**Sphingolipid species in vehicle-treated human A549 lung cancer cells**

Human A549 non-small cell lung cancer cells were grown for 24 h in high-glucose medium with 20% fetal bovine serum, 13C-labelled serine and glycine, and 0.1% DMSO as a vehicle control. Lipids were extracted in methanol and a panel of sphingolipids was measured by reversed-phase LC-MS in positive mode. The panel covers sphingomyelins (SM), ceramides with a sphingosine backbone (Cer 18:1;O2), dihydroceramides (Cer 18:0;O2) and the free sphingoid base sphingosine (SPB 18:1;O2). Serine is the precursor of the sphingoid backbone in de novo synthesis.

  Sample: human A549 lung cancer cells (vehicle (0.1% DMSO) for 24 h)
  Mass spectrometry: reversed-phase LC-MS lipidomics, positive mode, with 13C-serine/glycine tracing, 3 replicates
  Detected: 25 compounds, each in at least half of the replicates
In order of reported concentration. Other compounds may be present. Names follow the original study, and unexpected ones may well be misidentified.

1. SM 42:2;O2
2. SM 34:1;O2
3. SM 42:1;O2
4. SM 34:0;O2
5. SM 40:1;O2
6. Cer 18:1;O2/24:0
7. SM 41:1;O2
8. Cer 18:1;O2/24:1
9. SM 36:1;O2
10. SM 40:0;O2
11. SM 32:1;O2
12. SM 42:0;O2
13. SM 40:2;O2
14. SM 38:1;O2
15. Cer 18:1;O2/16:0
16. Cer 18:0;O2/24:0
17. SPB 18:1;O2
18. SM 35:1;O2
19. Cer 18:1;O2/22:0
20. SM 32:0;O2
21. SM 33:1;O2
22. Cer 18:0;O2/16:0
23. Cer 18:1;O2/23:0
24. Cer 18:0;O2/22:0
25. SM 36:2;O2

Sphingomyelins lead the list, with SM 42:2;O2 and SM 34:1;O2 the most abundant, followed by SM 42:1;O2. Among ceramides the very-long-chain Cer 18:1;O2/24:0 ranks highest, ahead of Cer 18:1;O2/24:1 and the C16 species.